# Mrpl39 – Large ribosomal subunit protein mL39 in Rattus norvegicus

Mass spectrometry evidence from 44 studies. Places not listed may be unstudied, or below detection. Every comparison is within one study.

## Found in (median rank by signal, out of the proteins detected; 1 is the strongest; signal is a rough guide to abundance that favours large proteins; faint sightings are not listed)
• right ventricle  #1400 of 5300 (1 study)
• left ventricle  #1400 of 5400 (1 study)
• R28 cells  #1400 of 4200 (1 study)
• atrial cardiomyocytes  #1500 of 4400 (1 study)
• kidney  #1900 of 7300 (3 studies, 1700 to 2300)
• kidney tubules  #1800 of 5900 (1 study)
• liver  #1600 of 4300 (4 studies, 1600 to 2800)
• cerebral cortex  #1600 of 3900 (1 study)
• INS-1 cells  #1800 of 5000 (1 study)
• left atrium  #2000 of 5600 (1 study)
• INS-1E cells  #2700 of 10000 (1 study)
• heart  #1900 of 4500 (6 studies, 1500 to 2200)
• cardiomyocytes  #1800 of 4000 (3 studies, 1200 to 1900)
• heart left ventricle  #1700 of 3300 (4 studies, 1400 to 2100)
• right atrium  #2300 of 5700 (1 study)
• cultured neuronal cells  #2400 of 6300 (1 study)
• testis  #2300 of 5600 (1 study)
• glomerulus  #2500 of 6200 (1 study)
• NR8383 cells  #2500 of 6000 (1 study)
• skeletal muscle  #1900 of 3400 (1 study)
• cardiomyocyte-neuron co-culture  #1600 of 2500 (1 study)
• RCS cells  #1900 of 3400 (1 study)
• heart primordium  #2800 of 7200 (1 study)
• primitive heart tube  #2900 of 7100 (1 study)
• neurointermediate lobe of pituitary  #3400 of 7400 (2 studies, 2900 to 3800)
• bone marrow mesenchymal stromal cells  #3600 of 7300 (1 study)
• lung  #3900 of 7600 (2 studies, 3500 to 4200)
• hippocampus  #3700 of 6800 (4 studies, 3100 to 4800)
• cortical neurons  #3100 of 4700 (1 study)
• frontal cortex  #3500 of 5800 (2 studies, 2900 to 4200)

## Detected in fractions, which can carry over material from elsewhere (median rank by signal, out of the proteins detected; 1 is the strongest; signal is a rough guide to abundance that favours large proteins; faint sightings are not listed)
• right ventricle, mitochondria  #700 of 2500 (1 study)
• INS-1E cells, membranes  #1600 of 9300 (1 study)
• liver, microsomes  #1600 of 5400 (1 study)
• INS-1E cells, nucleus  #2700 of 9300 (1 study)

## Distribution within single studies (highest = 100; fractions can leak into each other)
• left ventricle 100, right ventricle 96, left atrium 50, right atrium 37
• kidney 100, skeletal muscle 69, testis 61, lung 27

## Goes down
• Tbx18 transduction vs GFP transduction, in neonatal rat ventricular myocytes in culture: 1.4-fold (n=5)

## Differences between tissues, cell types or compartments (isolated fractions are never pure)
• cardiac fibroblasts vs cardiomyocytes, in Rattus norvegicus: 2.5-fold lower (n=3)
• membrane fraction vs total lysate, in Rattus norvegicus INS-1E cells: 1.6-fold higher (n=3)
• tubules vs glomeruli, after ex vivo perifusion, in Rattus norvegicus: 2-fold higher (n=3)
• left atrium vs left ventricle, in heart tissue of rats: 2-fold lower (n=3)
• lung vs kidney, in Rattus norvegicus: 4-fold lower (n=4)
• right atrium vs right ventricle, in heart tissue of rats: 2.6-fold lower (n=3)
• testis vs kidney, in Rattus norvegicus: 1.6-fold lower (n=4)